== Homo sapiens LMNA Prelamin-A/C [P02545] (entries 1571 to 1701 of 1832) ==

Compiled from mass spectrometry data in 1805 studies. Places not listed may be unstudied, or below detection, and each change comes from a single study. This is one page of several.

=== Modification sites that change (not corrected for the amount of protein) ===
K420 acetylation (P02545): HDAC3 knockout with catalytically inactive HDAC3 vs wild type, in human HAP1 cells: 1.5x lower (n=3)
K97 acetylation (P02545): KANSL2 knockout vs wild type, in human JJN3 multiple myeloma cells: 1.4x higher (n=4)
S12 phosphorylation (P02545): hypoxia and glucose deprivation vs normoxia and glucose-replete, in human 5637 bladder cancer cells: 2.1x lower (n=3)
S12 phosphorylation (P02545): 10% serum (10 min) vs untreated, in human cardiac myocytes (HCM) in culture: 1.6x higher (n=4)
S12 phosphorylation (P02545): MRTX1257 (24 h) vs DMSO, in human NCI-H358 lung cancer cells: 1.3x lower (n=4)
S12 phosphorylation (P02545): monkeypox virus infection (12 h) vs mock, in human foreskin fibroblast HFF-1 cells: 1.9x lower (n=5)
S12 phosphorylation (P02545): monkeypox virus infection (24 h) vs mock, in human foreskin fibroblast HFF-1 cells: 1.8x lower (n=5)
S12 phosphorylation (P02545): 18 nM carfilzomib (24 h) vs DMSO, in human MM.1S multiple myeloma cells: 4.6x higher (n=3)
S12 phosphorylation (P02545): USP7 inhibitor (4 h) vs untreated, in human retinal pigment epithelial cells: 1.3x lower (n=2)
S12 phosphorylation (P02545): okadaic acid vs untreated, in human retinal pigment epithelial cells: 5x higher (n=3)
S12 phosphorylation (P02545): DYRK1B-SFB overexpression (doxycycline, 36 h) vs DYRK1B control line, in human RPE1 epithelial cells: 1.3x lower (n=2)
S12 phosphorylation (P02545): DYRK1A(WT)-SFB overexpression vs parental, in human RPE-1 retinal pigment epithelial cells: 1.7x lower (n=4)
S12 phosphorylation (P02545): kinase-dead DYRK1A(K188R)-SFB vs wild-type DYRK1A-SFB overexpression, in human RPE-1 retinal pigment epithelial cells: 1.5x higher (n=4)
S12 phosphorylation (P02545): LB-100 (4 µM, 12 h) vs untreated, in human SW-480 colorectal adenocarcinoma cells: 4.6x higher (n=4)
S17 phosphorylation (P02545): vvDD-IL2 vaccinia virus infection vs mock, in human PANC-1 pancreatic carcinoma cells: 2.7x higher (n=4)
S17 phosphorylation (P02545): copanlisib plus subasumstat (24 h) vs vehicle control (24 h), in human pancreatic ductal adenocarcinoma cells: 1.6x higher (n=3)
S18 phosphorylation (P02545): vvDD-IL2 vaccinia virus infection vs mock, in human PANC-1 pancreatic carcinoma cells: 1.4x lower (n=4)
S18 phosphorylation (P02545): kinase-dead DYRK1A(K188R)-SFB vs wild-type DYRK1A-SFB overexpression, in human RPE-1 retinal pigment epithelial cells: 1.3x lower (n=4)
S18 and/or S22 phosphorylation (P02545): SP600125 (10 µM, 48 h) vs DMSO, in human U2OS cells: 1.5x higher (n=3)
S212 phosphorylation (P02545): 10% serum (10 min) vs untreated, in human ML-1 cells: 50x lower (n=4)
S212 phosphorylation (P02545): vvDD-IL2 vaccinia virus infection vs mock, in human PANC-1 pancreatic carcinoma cells: 1.3x higher (n=4)
S212 phosphorylation (P02545): copanlisib plus subasumstat (24 h) vs vehicle control (24 h), in human pancreatic ductal adenocarcinoma cells: 1.8x higher (n=3)
S212 phosphorylation (P02545): DYRK1B-SFB overexpression (doxycycline, 36 h) vs DYRK1B control line, in human RPE1 epithelial cells: 2x lower (n=2)
S22 phosphorylation (P02545): HBSS starvation (1 h) vs fed DMEM, in human A549 cells: 1.6x lower (n=6)
S22 phosphorylation (P02545): RICTOR shRNA vs scrambled shRNA, both not irradiated, in human ACHN kidney cancer cells with RICTOR shRNA vs human ACHN kidney cancer cells with scrambled shRNA: 2.3x lower (n=4)
S22 phosphorylation (P02545): CRP-XL (10 µg/ml, 5 min) vs resting, in washed blood platelets from healthy adult volunteers: 2.9x higher (n=5)
S22 phosphorylation (P02545): orthochromatic stage vs polychromatophilic stage, in FACS-sorted erythroid cells from in vitro differentiation of human CD34+ hematopoietic stem and progenitor cells: 6x lower (n=4)
S22 phosphorylation (P02545): MRTX1257 (24 h) vs DMSO, in human NCI-H358 lung cancer cells: 1.4x lower (n=4)
S22 phosphorylation (P02545): MRTX1257 (72 h) vs DMSO, in human NCI-H358 lung cancer cells: 1.5x higher (n=4)
S22 phosphorylation (P02545): monkeypox virus infection (12 h) vs mock, in human foreskin fibroblast HFF-1 cells: 1.9x lower (n=5)
S22 phosphorylation (P02545): monkeypox virus infection (24 h) vs mock, in human foreskin fibroblast HFF-1 cells: 1.6x lower (n=5)
S22 phosphorylation (P02545): 18 nM carfilzomib (24 h) vs DMSO, in human MM.1S multiple myeloma cells: 11x higher (n=3)
S22 phosphorylation (P02545): lapatinib (24 h) vs DMSO, in human OE19 oesophageal adenocarcinoma cells: 2.1x lower (n=3)
S22 phosphorylation (P02545): DYRK1B-SFB overexpression (doxycycline, 36 h) vs DYRK1B control line, in human RPE1 epithelial cells: 1.6x lower (n=2)
S22 phosphorylation (P02545): 2 µM rosiglitazone vs solvent control, in differentiated human SGBS adipocytes at day 12: 2.1x higher (n=4)
S22 phosphorylation (P02545): 1 day vs 0 min of differentiation, in human pluripotent stem cells differentiating into cerebral organoids: 1.5x lower (n=4)
S22 phosphorylation (P02545): 4 days vs 0 min of differentiation, in human pluripotent stem cells differentiating into cerebral organoids: 2.4x lower (n=4)
S22 phosphorylation (P02545): 8 days vs 0 min of differentiation, in human pluripotent stem cells differentiating into cerebral organoids: 2.8x lower (n=4)
S22 phosphorylation (P02545): LB-100 (4 µM, 12 h) vs untreated, in human SW-480 colorectal adenocarcinoma cells: 3.4x higher (n=4)
S22 phosphorylation (P02545): 10 µM ALGERNON (72 h) vs untreated, in human U251 glioblastoma cells: 1.7x higher (n=4)
S277 phosphorylation (P02545): MRTX1257 (24 h) vs DMSO, in human NCI-H358 lung cancer cells: 1.3x higher (n=4)
S277 phosphorylation (P02545): brigatinib (2.5 µM, 24 h) vs untreated, in human OVCAR-8 ovarian cancer cells: 1.6x lower (n=3)
S277 phosphorylation (P02545): okadaic acid vs untreated, in human retinal pigment epithelial cells: 1.3x lower (n=3)
S277 phosphorylation (P02545): DYRK1B-SFB overexpression (doxycycline, 36 h) vs DYRK1B control line, in human RPE1 epithelial cells: 1.3x lower (n=2)
S277 phosphorylation (P02545): kinase-dead DYRK1A(K188R)-SFB vs wild-type DYRK1A-SFB overexpression, in human RPE-1 retinal pigment epithelial cells: 1.5x lower (n=4)
S282 phosphorylation (P02545): Salmonella infection (2 h) vs uninfected, in human HCT116 cells: 1.9x higher (n=3)
S301 phosphorylation (P02545): hypoxia and glucose deprivation vs normoxia and glucose-replete, in human 5637 bladder cancer cells: 3.3x higher (n=3)
S301 phosphorylation (P02545): 2 µM rosiglitazone vs solvent control, in differentiated human SGBS adipocytes at day 12: 4.5x higher (n=4)
S301 phosphorylation (P02545): 10 µM L41 (72 h) vs untreated, in human U251 glioblastoma cells: 1.7x higher (n=4)
S390 phosphorylation (P02545): hypoxia and glucose deprivation vs normoxia and glucose-replete, in human 5637 bladder cancer cells: 1.6x lower (n=3)
S390 phosphorylation (P02545): 500 nM HSND80 (4 h) vs DMSO, in human MDA-MB-231 breast cancer cells: 4x higher (n=4)
S390 phosphorylation (P02545): 18 nM carfilzomib (24 h) vs DMSO, in human MM.1S multiple myeloma cells: 9.8x higher (n=3)
S390 phosphorylation (P02545): M2a (M-CSF, then IL-4 and IL-13) vs M1 (GM-CSF, then LPS and IFN-γ), in primary human monocyte-derived macrophages differentiated in vitro from blood CD14+ monocytes: 2.8x higher (n=4)
S390 phosphorylation (P02545): pancreatic tumor vs non-tumor tissue, in human pancreatic tissue: 8.5x higher (n=15)
S390 phosphorylation (P02545): okadaic acid vs untreated, in human retinal pigment epithelial cells: 1.3x lower (n=3)
S390 phosphorylation (P02545): DYRK1B-SFB overexpression (doxycycline, 36 h) vs DYRK1B control line, in human RPE1 epithelial cells: 1.6x higher (n=2)
S390 phosphorylation (P02545): DYRK1A(WT)-SFB overexpression vs parental, in human RPE-1 retinal pigment epithelial cells: 1.3x higher (n=4)
S390 phosphorylation (P02545): kinase-dead DYRK1A(K188R)-SFB vs wild-type DYRK1A-SFB overexpression, in human RPE-1 retinal pigment epithelial cells: 1.7x lower (n=4)
S390 phosphorylation (P02545): 2 µM rosiglitazone vs solvent control, in differentiated human SGBS adipocytes at day 12: 1.6x higher (n=4)
S390 phosphorylation (P02545): differentiated adipocytes (solvent) vs preadipocytes, in differentiated human SGBS adipocytes at day 12 vs human SGBS preadipocytes: 6x lower (n=4)
S390 phosphorylation (P02545): 4 days vs 0 min of differentiation, in human pluripotent stem cells differentiating into cerebral organoids: 1.7x lower (n=4)
S390 phosphorylation (P02545): 8 days vs 0 min of differentiation, in human pluripotent stem cells differentiating into cerebral organoids: 2.3x lower (n=4)
S392 phosphorylation (P02545): MRTX1257 (72 h) vs DMSO, in human NCI-H358 lung cancer cells: 1.3x lower (n=4)
S392 phosphorylation (P02545): 18 nM carfilzomib (24 h) vs DMSO, in human MM.1S multiple myeloma cells: 13x higher (n=3)
S392 phosphorylation (P02545): M2a (M-CSF, then IL-4 and IL-13) vs M1 (GM-CSF, then LPS and IFN-γ), in primary human monocyte-derived macrophages differentiated in vitro from blood CD14+ monocytes: 3.8x higher (n=4)
S392 phosphorylation (P02545): pancreatic tumor vs non-tumor tissue, in human pancreatic tissue: 5.2x higher (n=15)
S392 phosphorylation (P02545): okadaic acid vs untreated, in human retinal pigment epithelial cells: 1.3x lower (n=3)
S392 phosphorylation (P02545): DYRK1B-SFB overexpression (doxycycline, 36 h) vs DYRK1B control line, in human RPE1 epithelial cells: 1.7x lower (n=2)
S392 phosphorylation (P02545): DYRK1A(WT)-SFB overexpression vs parental, in human RPE-1 retinal pigment epithelial cells: 1.4x higher (n=4)
S392 phosphorylation (P02545): kinase-dead DYRK1A(K188R)-SFB vs wild-type DYRK1A-SFB overexpression, in human RPE-1 retinal pigment epithelial cells: 1.8x lower (n=4)
S392 phosphorylation (P02545): differentiated adipocytes (solvent) vs preadipocytes, in differentiated human SGBS adipocytes at day 12 vs human SGBS preadipocytes: 21x lower (n=4)
S392 phosphorylation (P02545): 1 day vs 0 min of differentiation, in human pluripotent stem cells differentiating into cerebral organoids: 1.3x lower (n=4)
S392 phosphorylation (P02545): 4 days vs 0 min of differentiation, in human pluripotent stem cells differentiating into cerebral organoids: 1.6x lower (n=4)
S392 phosphorylation (P02545): 8 days vs 0 min of differentiation, in human pluripotent stem cells differentiating into cerebral organoids: 2.3x lower (n=4)
S392 phosphorylation (P02545): MRTX1257 (72 h) vs DMSO, in human SW837 colorectal cancer cells: 1.5x lower (n=4)
S395 phosphorylation (P02545): CT45 siRNA vs control siRNA, carboplatin, in human 59M ovarian cancer cells: 1.6x lower (n=4)
S395 phosphorylation (P02545): monkeypox virus infection (24 h) vs mock, in human foreskin fibroblast HFF-1 cells: 2.3x lower (n=5)
S395 phosphorylation (P02545): 10% serum (10 min) vs untreated, in human MIA PaCa-2 cells: 96x lower (n=4)
S395 phosphorylation (P02545): vvDD-IL2 vaccinia virus infection vs mock, in human PANC-1 pancreatic carcinoma cells: 1.6x higher (n=4)
S395 phosphorylation (P02545): SCF (30 min) vs untreated, in human skin-derived mast cells cultured from skin: 16x higher (n=3)
S395 phosphorylation (P02545): SCF (30 min) vs untreated, in human skin-derived mast cells cultured from foreskin tissue: 16x higher (n=3)
S398 phosphorylation (P02545): CT45 siRNA vs control siRNA, carboplatin, in human 59M ovarian cancer cells: quantified only in siCtrl carboplatin (n=4)
S398 phosphorylation (P02545): vvDD-IL2 vaccinia virus infection vs mock, in human PANC-1 pancreatic carcinoma cells: 1.8x higher (n=4)
S398 phosphorylation (P02545): DYRK1B-SFB overexpression (doxycycline, 36 h) vs DYRK1B control line, in human RPE1 epithelial cells: 1.5x lower (n=2)
S403 phosphorylation (P02545): monkeypox virus infection (12 h) vs mock, in human foreskin fibroblast HFF-1 cells: 2x lower (n=5)
S403 phosphorylation (P02545): monkeypox virus infection (24 h) vs mock, in human foreskin fibroblast HFF-1 cells: 4.1x lower (n=5)
S403 phosphorylation (P02545): MRTX1257 (24 h) vs DMSO, in human MIA PaCa-2 pancreatic cancer cells: 1.5x lower (n=4)
S403 phosphorylation (P02545): okadaic acid vs untreated, in human retinal pigment epithelial cells: 5.5x higher (n=3)
S403 phosphorylation (P02545): DYRK1A(WT)-SFB overexpression vs parental, in human RPE-1 retinal pigment epithelial cells: 1.4x lower (n=4)
S403 phosphorylation (P02545): LB-100 (4 µM, 12 h) vs untreated, in human SW-480 colorectal adenocarcinoma cells: 7.3x higher (n=4)
S404 phosphorylation (P02545): 10% serum (10 min) vs untreated, in human cardiac myocytes (HCM) in culture: 2.4x higher (n=4)
S404 phosphorylation (P02545): MRTX1257 (24 h) vs DMSO, in human NCI-H358 lung cancer cells: 1.6x lower (n=4)
S404 phosphorylation (P02545): 10% serum (10 min) vs untreated, in human HaCaT cells: 1.8x higher (n=4)
S404 phosphorylation (P02545): Salmonella infection (30 min) vs uninfected, in human HCT116 cells: 1.6x higher (n=3)
S404 phosphorylation (P02545): Salmonella infection (2 h) vs uninfected, in human HCT116 cells: 1.7x higher (n=3)
S404 phosphorylation (P02545): USP7 inhibitor (4 h) vs untreated, in human retinal pigment epithelial cells: 1.4x lower (n=2)
S404 phosphorylation (P02545): okadaic acid vs untreated, in human retinal pigment epithelial cells: 2.6x higher (n=3)
S404 phosphorylation (P02545): DYRK1A(WT)-SFB overexpression vs parental, in human RPE-1 retinal pigment epithelial cells: 1.7x lower (n=4)
S404 phosphorylation (P02545): differentiated adipocytes (solvent) vs preadipocytes, in differentiated human SGBS adipocytes at day 12 vs human SGBS preadipocytes: quantified only in preadipocytes (n=4)
S404 phosphorylation (P02545): 10 µM L41 (72 h) vs untreated, in human U251 glioblastoma cells: 3.1x higher (n=4)
S406 phosphorylation (P02545): CT45 siRNA vs control siRNA, carboplatin, in human 59M ovarian cancer cells: 2.1x higher (n=4)
S406 phosphorylation (P02545): Salmonella infection (30 min) vs uninfected, in human HCT116 cells: 2.3x higher (n=3)
S406 phosphorylation (P02545): Salmonella infection (2 h) vs uninfected, in human HCT116 cells: 1.7x higher (n=3)
S406 phosphorylation (P02545): okadaic acid vs untreated, in human retinal pigment epithelial cells: 2.4x higher (n=3)
S406 phosphorylation (P02545): SCF (8 min) vs untreated, in human skin-derived mast cells cultured from skin: quantified only in SCF 8 min (n=3)
S406 phosphorylation (P02545): SCF (8 min) vs untreated, in human skin-derived mast cells cultured from foreskin tissue: quantified only in SCF 8 min (n=3)
S407 phosphorylation (P02545): MRTX1257 (24 h) vs DMSO, in human NCI-H358 lung cancer cells: 1.5x lower (n=4)
S407 phosphorylation (P02545): M2a (M-CSF, then IL-4 and IL-13) vs M1 (GM-CSF, then LPS and IFN-γ), in primary human monocyte-derived macrophages differentiated in vitro from blood CD14+ monocytes: 2.7x higher (n=4)
S407 phosphorylation (P02545): cisplatin for 24 h vs untreated, V5-CT45 cells, in human OVCAR5 ovarian cancer cells: 2x higher (n=4)
S407 phosphorylation (P02545): okadaic acid vs untreated, in human retinal pigment epithelial cells: 2.2x higher (n=3)
S407 phosphorylation (P02545): DYRK1A(WT)-SFB overexpression vs parental, in human RPE-1 retinal pigment epithelial cells: 1.4x lower (n=4)
S414 phosphorylation (P02545): CT45 siRNA vs control siRNA, carboplatin, in human 59M ovarian cancer cells: 3.8x higher (n=4)
S414 phosphorylation (P02545): MRTX1257 (24 h) vs DMSO, in human NCI-H358 lung cancer cells: 1.7x lower (n=4)
S414 phosphorylation (P02545): Salmonella infection (30 min) vs uninfected, in human HCT116 cells: 2.9x lower (n=3)
S414 phosphorylation (P02545): monkeypox virus infection (12 h) vs mock, in human foreskin fibroblast HFF-1 cells: 3x lower (n=5)
S414 phosphorylation (P02545): monkeypox virus infection (24 h) vs mock, in human foreskin fibroblast HFF-1 cells: 2.3x lower (n=5)
S414 phosphorylation (P02545): MRTX1257 (24 h) vs DMSO, in human MIA PaCa-2 pancreatic cancer cells: 1.9x lower (n=4)
S414 phosphorylation (P02545): vvDD-IL2 vaccinia virus infection vs mock, in human PANC-1 pancreatic carcinoma cells: 1.5x lower (n=4)
S414 phosphorylation (P02545): copanlisib plus subasumstat (24 h) vs vehicle control (24 h), in human pancreatic ductal adenocarcinoma cells: 1.7x lower (n=3)
S414 phosphorylation (P02545): USP7 inhibitor (2 h) vs untreated, in human retinal pigment epithelial cells: 1.3x lower (n=3)
S414 phosphorylation (P02545): USP7 inhibitor (4 h) vs untreated, in human retinal pigment epithelial cells: 1.3x lower (n=2)
S414 phosphorylation (P02545): LY2874455 (100 nM) vs FGF1 (100 ng/ml), in human RMS559 rhabdomyosarcoma cells (FGFR4 V550L): 34x lower (n=3)
S414 phosphorylation (P02545): DYRK1A(WT)-SFB overexpression vs parental, in human RPE-1 retinal pigment epithelial cells: 3x lower (n=4)
S414 phosphorylation (P02545): kinase-dead DYRK1A(K188R)-SFB vs wild-type DYRK1A-SFB overexpression, in human RPE-1 retinal pigment epithelial cells: 2.4x higher (n=4)
S414 phosphorylation (P02545): SCF (8 min) vs untreated, in human skin-derived mast cells cultured from skin: 3.3x higher (n=3)
S414 phosphorylation (P02545): SCF (8 min) vs untreated, in human skin-derived mast cells cultured from foreskin tissue: 3.3x higher (n=3)
S414 phosphorylation (P02545): 4 days vs 0 min of differentiation, in human pluripotent stem cells differentiating into cerebral organoids: 2x lower (n=4)
S414 phosphorylation (P02545): 8 days vs 0 min of differentiation, in human pluripotent stem cells differentiating into cerebral organoids: 2.6x lower (n=4)
S414 phosphorylation (P02545): MRTX1257 (24 h) vs DMSO, in human SW837 colorectal cancer cells: 1.4x lower (n=4)
S414 phosphorylation (P02545): MRTX1257 (72 h) vs DMSO, in human SW837 colorectal cancer cells: 1.6x lower (n=4)
S414 phosphorylation (P02545): lipid-tethered Siglec-9 glycopolypeptide vs vehicle, both with LPS for 5 min, in CMAS knockout THP-1 macrophages stimulated with LPS: 1.5x lower (n=3)